## SLC2A4RG, SLC2A4 regulator in Homo sapiens

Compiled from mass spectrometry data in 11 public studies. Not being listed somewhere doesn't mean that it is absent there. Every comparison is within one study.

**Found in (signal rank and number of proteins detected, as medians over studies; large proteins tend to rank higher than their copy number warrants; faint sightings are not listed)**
* NCI-H2030 cells; no. 400 of 7900 (1 study)
* HepG2 cells; no. 4700 of 7300 (1 study)
* Huh7 cells; no. 5800 of 9000 (2 studies, 4000 to 7500)
* Merkel cell carcinoma xenograft tumor (Homo sapiens with Mus musculus); no. 7400 of 11000 (1 study)

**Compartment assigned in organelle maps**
* nucleus; NCI-H1568 cells, NCI-H2009 cells

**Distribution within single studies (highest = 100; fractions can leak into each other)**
* HCC1569 cells 100, MCF7 cells 85, HCC70 cells 60, LCC2 cells 54, down to HCC1937 cells 30
* HCC1419 cells 100, MCF7 cells 76, T47D cells 53, MDA-MB-157 cells 52, down to BT-20 cells 27
* COG-LL-394h cells 100, CCRF-CEM cells 54, CCRF-HSB-2 cells 44, ALL-PO cells 41, down to COG-LL-317 cells 12
* MCF7 cells 100, NCI-H2030 cells 60, Jurkat cells 47, A431 cells 47, down to K562 cells 44

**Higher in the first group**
* temozolomide for 3 days vs untreated — human U251 glioblastoma cells under continuous temozolomide treatment — 1.5-fold (n=5)
* temozolomide for 6 days vs untreated — human U251 glioblastoma cells under continuous temozolomide treatment — 2-fold (n=5)
* temozolomide for 10 days vs untreated — human U251 glioblastoma cells under continuous temozolomide treatment — 1.6-fold (n=5)
* temozolomide for 13 days vs untreated — human U251 glioblastoma cells under continuous temozolomide treatment — 1.8-fold (n=5)

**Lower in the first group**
* ancestral SARS-CoV-2 (7 days) vs not infected — human Calu-3 lung adenocarcinoma cells — 1.4-fold (n=3)
* alpha variant SARS-CoV-2 (7 days) vs not infected — human Calu-3 lung adenocarcinoma cells — 1.3-fold (n=3)
* compound T (48 h) vs DMSO — human NCI-H660 cells — quantified only in H660 DMSO (n=3)